Title: Streptomyces coelicolor Regulatory protein (SCO6169)

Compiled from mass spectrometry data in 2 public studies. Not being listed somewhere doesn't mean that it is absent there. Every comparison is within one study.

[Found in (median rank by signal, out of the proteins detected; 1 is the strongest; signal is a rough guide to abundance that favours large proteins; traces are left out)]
• cultured cells — rank 810 of 1900 (2 studies, 800 to 830)

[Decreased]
• strain 2H1I vs wild type, in Streptomyces coelicolor colonies grown on SFM agar: 2.1x (n=3)
• strain 9H1A vs wild type, in Streptomyces coelicolor colonies grown on SFM agar: 1.8x (n=3)